Rattus norvegicus Tbc1d24, TBC1 domain family member 24

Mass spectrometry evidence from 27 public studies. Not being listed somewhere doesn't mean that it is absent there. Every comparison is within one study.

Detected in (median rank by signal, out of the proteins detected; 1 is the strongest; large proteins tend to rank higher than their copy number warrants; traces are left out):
- cerebellar white matter; rank 1400 of 4900 (1 study)
- cerebellum molecular layer; rank 1500 of 5100 (1 study)
- medial prefrontal cortex; rank 1400 of 4500 (1 study)
- nucleus accumbens; rank 1700 of 5900 (2 studies, 1300 to 2100)
- cortical neurons; rank 1300 of 3300 (2 studies, 1000 to 1500)
- medial amygdala; rank 1500 of 4500 (1 study)
- hippocampus; rank 1700 of 4600 (8 studies, middle half 1500 to 1900)
- neurointermediate lobe of pituitary; rank 2200 of 7400 (2 studies, 1900 to 2400)
- neocortex; rank 1500 of 3300 (1 study)
- spinal cord; rank 2200 of 6700 (2 studies, 1500 to 3000)
- frontal cortex; rank 2100 of 5800 (2 studies, 1300 to 2900)
- cerebral cortex; rank 1900 of 3900 (1 study)
- brain; rank 2000 of 3600 (4 studies, 1300 to 2700)
- INS-1E cells; rank 4600 of 10000 (1 study)
- NR8383 cells; rank 4100 of 6000 (1 study)

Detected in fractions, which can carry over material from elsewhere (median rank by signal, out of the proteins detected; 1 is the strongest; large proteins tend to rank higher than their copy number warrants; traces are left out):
- frontal cortex, synaptosomes; rank 950 of 6700 (1 study)

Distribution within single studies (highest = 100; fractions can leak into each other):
- fractions of INS-1E cells: cytoplasm 100, whole 34, membranes 10, nucleus 7

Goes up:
- 3 days of differentiation vs undifferentiated myoblasts [membrane-enriched fraction of rat L6 myoblast cell line differentiated into myotubes]: 1.4x (n=3)
- 7-day myotubes vs undifferentiated myoblasts [membrane-enriched fraction of rat L6 myoblast cell line differentiated into myotubes]: 1.4x (n=3)

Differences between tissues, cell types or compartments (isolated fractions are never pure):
- cytoplasm vs total lysate [Rattus norvegicus INS-1E cells]: 2.3x higher (n=3)
- membrane fraction vs total lysate [Rattus norvegicus INS-1E cells]: 3.8x lower (n=3)
- nucleus vs total lysate [Rattus norvegicus INS-1E cells]: 5.3x lower (n=3)